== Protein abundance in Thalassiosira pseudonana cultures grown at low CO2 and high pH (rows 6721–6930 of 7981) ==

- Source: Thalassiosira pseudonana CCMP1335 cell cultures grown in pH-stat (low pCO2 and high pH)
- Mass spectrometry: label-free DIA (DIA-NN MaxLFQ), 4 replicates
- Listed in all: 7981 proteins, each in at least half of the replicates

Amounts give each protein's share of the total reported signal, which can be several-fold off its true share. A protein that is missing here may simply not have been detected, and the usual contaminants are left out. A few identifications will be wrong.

- THAPSDRAFT_7480 Dynein axonemal assembly factor 5 TPR repeats domain-containing protein: 1.6 ppm
- THAPSDRAFT_2060 Uncharacterized protein: 1.6 ppm
- THAPSDRAFT_24699 Uncharacterized protein: 1.6 ppm
- THAPSDRAFT_8159 Uncharacterized protein: 1.6 ppm
- THAPSDRAFT_1706 Uncharacterized protein: 1.6 ppm
- THAPS_10953 Sphingomyelin synthase-like domain-containing protein: 1.6 ppm
- THAPSDRAFT_20834 Uncharacterized protein: 1.6 ppm
- RecA_2 RecA family profile 1 domain-containing protein: 1.6 ppm
- THAPSDRAFT_11154 Uncharacterized protein: 1.6 ppm
- THAPSDRAFT_2237 Uncharacterized protein: 1.6 ppm
- THAPSDRAFT_4186 Uncharacterized protein: 1.6 ppm
- THAPSDRAFT_10079 Uncharacterized protein: 1.6 ppm
- THAPSDRAFT_23944 B30.2/SPRY domain-containing protein: 1.6 ppm
- THAPSDRAFT_1344 SCP domain-containing protein: 1.6 ppm
- THAPSDRAFT_912 Uncharacterized protein: 1.6 ppm
- THAPSDRAFT_23946 PDZ domain-containing protein: 1.6 ppm
- THAPSDRAFT_9218 Uncharacterized protein: 1.6 ppm
- THAPSDRAFT_21861 Uncharacterized protein: 1.6 ppm
- THAPSDRAFT_23856 Fanconi anemia group D2 protein: 1.6 ppm
- THAPSDRAFT_34900 homogentisate 1,2-dioxygenase: 1.6 ppm
- THAPSDRAFT_25664 Pectin acetylesterase: 1.6 ppm
- THAPS_263246 Phosphoinositide phospholipase C: 1.6 ppm
- THAPS_35408 3-demethylubiquinol 3-O-methyltransferase: 1.6 ppm
- THAPS_16737 Mitochondrial carrier protein: 1.6 ppm
- THAPSDRAFT_5289 DOT1 domain-containing protein: 1.6 ppm
- THAPSDRAFT_42283 RabGAP: 1.6 ppm
- THAPSDRAFT_25905 Glycosyltransferase family 92 protein: 1.6 ppm
- THAPSDRAFT_21453 Uncharacterized protein: 1.6 ppm
- THAPSDRAFT_9109 Uncharacterized protein: 1.6 ppm
- THAPSDRAFT_4147 RING-type domain-containing protein: 1.6 ppm
- THAPSDRAFT_264866 Calcium-dependent protein kinase: 1.6 ppm
- THAPS_7186 Uncharacterized protein: 1.6 ppm
- THAPSDRAFT_32347 TauD/TfdA-like domain-containing protein: 1.6 ppm
- THAPSDRAFT_11184 Uncharacterized protein: 1.6 ppm
- THAPSDRAFT_21283 Uncharacterized protein: 1.6 ppm
- THAPSDRAFT_10437 Uncharacterized protein: 1.6 ppm
- THAPSDRAFT_34738 DNA2/NAM7 helicase-like C-terminal domain-containing protein: 1.6 ppm
- THAPSDRAFT_21901 Mic1 domain-containing protein: 1.6 ppm
- THAPSDRAFT_25239 Sulfotransferase domain-containing protein: 1.6 ppm
- THAPSDRAFT_21598 N-alpha-acetyltransferase 40: 1.6 ppm
- THAPSDRAFT_39241 Rab-type small G protein: 1.6 ppm
- THAPSDRAFT_260874 Pi 4-kinase: 1.6 ppm
- THAPSDRAFT_24666 Endonuclease: 1.6 ppm
- THAPS_23630 UEV domain-containing protein: 1.6 ppm
- THAPSDRAFT_1193 non-specific serine/threonine protein kinase: 1.6 ppm
- THAPSDRAFT_bd1934 Uncharacterized protein: 1.6 ppm
- THAPSDRAFT_bd858 Orc1-like AAA ATPase domain-containing protein: 1.5 ppm
- THAPSDRAFT_23800 Uncharacterized protein: 1.5 ppm
- THAPSDRAFT_7375 Uncharacterized protein: 1.5 ppm
- THAPSDRAFT_9447 Calmodulin-lysine N-methyltransferase: 1.5 ppm
- THAPSDRAFT_8453 Uncharacterized protein: 1.5 ppm
- THAPSDRAFT_24377 Procollagen-proline 4-dioxygenase: 1.5 ppm
- THAPSDRAFT_10588 Uncharacterized protein: 1.5 ppm
- THAPS_7268 Plasma membrane ATPase: 1.5 ppm
- THAPSDRAFT_25078 Uncharacterized protein: 1.5 ppm
- THAPSDRAFT_1681 Telomere length regulation protein conserved domain-containing protein: 1.5 ppm
- THAPSDRAFT_11751 Uncharacterized protein: 1.5 ppm
- THAPSDRAFT_bd874 DOT1 domain-containing protein: 1.5 ppm
- THAPSDRAFT_4268 Uncharacterized protein: 1.5 ppm
- THAPSDRAFT_261145 Metallo-beta-lactamase domain-containing protein: 1.5 ppm
- THAPSDRAFT_19106 Peptidyl-prolyl cis-trans isomerase: 1.5 ppm
- THAPSDRAFT_36640 Helicase ATP-binding domain-containing protein: 1.5 ppm
- THAPSDRAFT_25107 U-box domain-containing protein: 1.5 ppm
- THAPSDRAFT_11178 Redoxin domain-containing protein: 1.5 ppm
- THAPSDRAFT_21247 Uncharacterized protein: 1.5 ppm
- THAPSDRAFT_5784 Uncharacterized protein: 1.5 ppm
- THAPSDRAFT_22668 STAS domain-containing protein: 1.5 ppm
- THAPS_23626 Haloacid dehalogenase-like hydrolase: 1.5 ppm
- THAPSDRAFT_8537 Peptidase M50 domain-containing protein: 1.5 ppm
- THAPSDRAFT_37725 4-hydroxy-3-methoxy-5-polyprenylbenzoate decarboxylase: 1.5 ppm
- THAPSDRAFT_8501 tRNA-dihydrouridine(16/17) synthase [NAD(P)(+)]: 1.5 ppm
- THAPSDRAFT_5775 Protein kinase domain-containing protein: 1.5 ppm
- THAPSDRAFT_25136 Uncharacterized protein: 1.5 ppm
- THAPSDRAFT_20847 Uncharacterized protein: 1.5 ppm
- THAPSDRAFT_10252 Uncharacterized protein: 1.5 ppm
- THAPSDRAFT_25842 Chitin-binding type-2 domain-containing protein: 1.5 ppm
- THAPSDRAFT_bd1850 Uncharacterized protein: 1.5 ppm
- THAPSDRAFT_36753 Kinesin-like protein: 1.5 ppm
- THAPSDRAFT_3793 Transporter: 1.5 ppm
- THAPSDRAFT_8536 AAA+ ATPase domain-containing protein: 1.5 ppm
- THAPSDRAFT_3897 Peroxin-13: 1.5 ppm
- THAPSDRAFT_268408 NAD(+) diphosphatase: 1.5 ppm
- THAPSDRAFT_22601 G-protein coupled receptors family 2 profile 2 domain-containing protein: 1.5 ppm
- THAPSDRAFT_269503 HSF-type DNA-binding domain-containing protein: 1.5 ppm
- THAPSDRAFT_15114 Aminoacylase 1: 1.5 ppm
- THAPS_263108 Uncharacterized protein: 1.5 ppm
- THAPSDRAFT_25223 Bromo domain-containing protein: 1.5 ppm
- THAPSDRAFT_21304 Uncharacterized protein: 1.5 ppm
- THAPSDRAFT_3611 Uncharacterized protein: 1.5 ppm
- THAPSDRAFT_4860 Uncharacterized protein: 1.5 ppm
- THAPSDRAFT_41754 Protein kinase domain-containing protein: 1.5 ppm
- THAPS_25422 Chitin-binding type-2 domain-containing protein: 1.5 ppm
- THAPSDRAFT_21580 DIS3-like exonuclease 1: 1.5 ppm
- THAPSDRAFT_10037 Uncharacterized protein: 1.5 ppm
- THAPSDRAFT_19601 DUF393 domain-containing protein: 1.5 ppm
- THAPSDRAFT_2938 Uncharacterized protein: 1.5 ppm
- THAPSDRAFT_264344 3',5'-cyclic nucleotide phosphodiesterase: 1.5 ppm
- THAPSDRAFT_20954 CRC domain-containing protein: 1.5 ppm
- THAPSDRAFT_21537 Mitochondrial splicing suppressor 51-like C-terminal domain-containing protein: 1.5 ppm
- THAPSDRAFT_24412 Uncharacterized protein: 1.5 ppm
- THAPSDRAFT_19435 EF-hand domain-containing protein: 1.5 ppm
- THAPSDRAFT_3936 Major facilitator superfamily (MFS) profile domain-containing protein: 1.5 ppm
- THAPSDRAFT_4131 Uncharacterized protein: 1.5 ppm
- THAPSDRAFT_5421 Uncharacterized protein: 1.5 ppm
- THAPS_25377 Ion transport domain-containing protein: 1.5 ppm
- THAPSDRAFT_1205 Cyclin-dependent kinase 2 homolog: 1.5 ppm
- THAPSDRAFT_34233 Adenosylmethionine decarboxylase: 1.5 ppm
- THAPS_6670 PDZ domain-containing protein: 1.5 ppm
- THAPS_264537 Possible amino acid/polyamine transporter family II: 1.5 ppm
- THAPSDRAFT_bd716 Gfo/Idh/MocA-like oxidoreductase N-terminal domain-containing protein: 1.5 ppm
- THAPSDRAFT_10230 Uncharacterized protein: 1.5 ppm
- THAPSDRAFT_261470 YebC-like protein: 1.5 ppm
- THAPSDRAFT_5388 AB hydrolase-1 domain-containing protein: 1.4 ppm
- THAPSDRAFT_2928 Apple domain-containing protein: 1.4 ppm
- THAPSDRAFT_36557 Plastid lipid-associated protein/fibrillin conserved domain-containing protein: 1.4 ppm
- THAPSDRAFT_24649 Uncharacterized protein: 1.4 ppm
- THAPSDRAFT_37280 ABC1 atypical kinase-like domain-containing protein: 1.4 ppm
- THAPSDRAFT_24830 Uncharacterized protein: 1.4 ppm
- THAPSDRAFT_10355 J domain-containing protein: 1.4 ppm
- THAPSDRAFT_6373 Uncharacterized protein: 1.4 ppm
- THAPSDRAFT_22337 Uncharacterized protein: 1.4 ppm
- THAPSDRAFT_32051 Peptidase M41 domain-containing protein: 1.4 ppm
- THAPSDRAFT_24468 SGF29 C-terminal domain-containing protein: 1.4 ppm
- THAPSDRAFT_23803 HSF-type DNA-binding domain-containing protein: 1.4 ppm
- THAPSDRAFT_7982 Uncharacterized protein: 1.4 ppm
- THAPSDRAFT_269448 Mate efflux protein, multi antimicrobial extrusion family: 1.4 ppm
- THAPSDRAFT_32209 2Fe-2S ferredoxin-type domain-containing protein: 1.4 ppm
- THAPS_6651 Uncharacterized protein: 1.4 ppm
- THAPSDRAFT_4157 Uncharacterized protein: 1.4 ppm
- THAPSDRAFT_8101 Oxidation resistance protein 1: 1.4 ppm
- THAPSDRAFT_3580 Uncharacterized protein: 1.4 ppm
- THAPSDRAFT_5599 U6 snRNA phosphodiesterase 1: 1.4 ppm
- THAPSDRAFT_264621 Orc1-like AAA ATPase domain-containing protein: 1.4 ppm
- THAPSDRAFT_31216 Oxononanoate synthase: 1.4 ppm
- HSF43 HSF-type DNA-binding domain-containing protein: 1.4 ppm
- THAPSDRAFT_24936 Transglutaminase-like domain-containing protein: 1.4 ppm
- THAPSDRAFT_20590 Uncharacterized protein: 1.4 ppm
- THAPSDRAFT_24587 homoserine dehydrogenase: 1.4 ppm
- THAPSDRAFT_1645 A20-type domain-containing protein: 1.4 ppm
- THAPSDRAFT_1955 Uncharacterized protein: 1.4 ppm
- THAPSDRAFT_8829 Uncharacterized protein: 1.4 ppm
- THAPSDRAFT_5134 BSD domain-containing protein: 1.4 ppm
- THAPSDRAFT_5660 Uncharacterized protein: 1.4 ppm
- THAPSDRAFT_34348 S-adenosylmethionine decarboxylase proenzyme: 1.4 ppm
- THAPSDRAFT_25162 Deacetylase sirtuin-type domain-containing protein: 1.4 ppm
- THAPSDRAFT_36572 D-xylose 1-dehydrogenase (NADP(+), D-xylono-1,5-lactone-forming): 1.4 ppm
- THAPSDRAFT_11609 Uncharacterized protein: 1.4 ppm
- THAPSDRAFT_38294 Tryptophan synthase beta chain-like PALP domain-containing protein: 1.4 ppm
- THAPSDRAFT_11846 Uncharacterized protein: 1.4 ppm
- THAPSDRAFT_24230 Rad60/SUMO-like domain-containing protein: 1.4 ppm
- THAPSDRAFT_5093 Uncharacterized protein: 1.4 ppm
- THAPSDRAFT_10311 Uncharacterized protein: 1.4 ppm
- THAPSDRAFT_261820 Cyclin-dependent kinase 2 homolog: 1.4 ppm
- THAPSDRAFT_22202 Guanylate cyclase domain-containing protein: 1.4 ppm
- THAPSDRAFT_8669 RING-type domain-containing protein: 1.4 ppm
- THAPSDRAFT_9630 Uncharacterized protein: 1.4 ppm
- THAPSDRAFT_11500 Uncharacterized protein: 1.4 ppm
- THAPSDRAFT_21370 RCC1-like domain-containing protein: 1.4 ppm
- THAPSDRAFT_9374 Uncharacterized protein: 1.4 ppm
- THAPSDRAFT_263887 Protein kinase domain-containing protein: 1.4 ppm
- THAPSDRAFT_1225 Protein-serine/threonine kinase: 1.4 ppm
- THAPSDRAFT_1195 Uncharacterized protein: 1.4 ppm
- THAPSDRAFT_7569 Essential protein Yae1 N-terminal domain-containing protein: 1.4 ppm
- THAPSDRAFT_8355 Uncharacterized protein: 1.4 ppm
- THAPSDRAFT_25015 RING-type domain-containing protein: 1.4 ppm
- THAPSDRAFT_10146 Uncharacterized protein: 1.4 ppm
- THAPSDRAFT_22871 Uncharacterized protein: 1.4 ppm
- THAPSDRAFT_25570 Uncharacterized protein: 1.4 ppm
- THAPSDRAFT_269725 Leucine-rich repeat-containing N-terminal plant-type domain-containing protein: 1.4 ppm
- THAPSDRAFT_3785 AMP-dependent synthetase/ligase domain-containing protein: 1.4 ppm
- NTT5 ADP,ATP carrier protein: 1.4 ppm
- THAPSDRAFT_25653 Cupin-like domain-containing protein: 1.3 ppm
- THAPSDRAFT_25477 Uncharacterized protein: 1.3 ppm
- THAPSDRAFT_32745 Thioredoxin domain-containing protein: 1.3 ppm
- THAPSDRAFT_1840 Uncharacterized protein: 1.3 ppm
- THAPSDRAFT_bd890 Uncharacterized protein: 1.3 ppm
- THAPSDRAFT_20777 TAZ-type domain-containing protein: 1.3 ppm
- THAPSDRAFT_8136 DUF1664 domain-containing protein: 1.3 ppm
- TUB2 Tubulin beta chain: 1.3 ppm
- THAPSDRAFT_23987 Transmembrane protein: 1.3 ppm
- THAPSDRAFT_7817 FAD/NAD(P)-binding domain-containing protein: 1.3 ppm
- THAPSDRAFT_22192 FHA domain-containing protein: 1.3 ppm
- THAPSDRAFT_1010 Glycosyltransferase 2-like domain-containing protein: 1.3 ppm
- THAPSDRAFT_22639 Uncharacterized protein: 1.3 ppm
- THAPSDRAFT_bd1983 SF4 helicase domain-containing protein: 1.3 ppm
- THAPSDRAFT_20925 Cyclin N-terminal domain-containing protein: 1.3 ppm
- THAPSDRAFT_8138 Uncharacterized protein: 1.3 ppm
- THAPSDRAFT_21802 Uncharacterized protein: 1.3 ppm
- THAPSDRAFT_27811 Aminotransferase: 1.3 ppm
- THAPSDRAFT_22481 Uncharacterized protein: 1.3 ppm
- THAPSDRAFT_24384 Uncharacterized protein: 1.3 ppm
- THAPSDRAFT_24634 Uncharacterized protein: 1.3 ppm
- THAPSDRAFT_5857 Chitin-binding type-2 domain-containing protein: 1.3 ppm
- THAPSDRAFT_9017 Uncharacterized protein: 1.3 ppm
- THAPSDRAFT_4214 Uncharacterized protein: 1.3 ppm
- THAPSDRAFT_11101 Uncharacterized protein: 1.3 ppm
- THAPSDRAFT_8147 Uncharacterized protein: 1.3 ppm
- THAPS_23533 F-box domain-containing protein: 1.3 ppm
- THAPSDRAFT_11707 VDE lipocalin domain-containing protein: 1.3 ppm
- THAPSDRAFT_4655 Uncharacterized protein: 1.3 ppm
- THAPSDRAFT_262554 Lipase/esterase: 1.3 ppm
- THAPSDRAFT_8954 Uncharacterized protein: 1.3 ppm
- THAPS_10925 Sulfotransferase domain-containing protein: 1.3 ppm
- THAPSDRAFT_11104 Uncharacterized protein: 1.3 ppm
- THAPSDRAFT_2120 Uncharacterized protein: 1.3 ppm
- THAPSDRAFT_20903 Chromatin assembly factor 1 subunit A dimerization domain-containing protein: 1.3 ppm
- THAPSDRAFT_7771 DRBM domain-containing protein: 1.3 ppm
- THAPSDRAFT_14643 Beta-1,4 mannosyltransferase: 1.3 ppm
- THAPSDRAFT_22951 Glucose-methanol-choline oxidoreductase N-terminal domain-containing protein: 1.3 ppm
- THAPS_23505 Uncharacterized protein: 1.3 ppm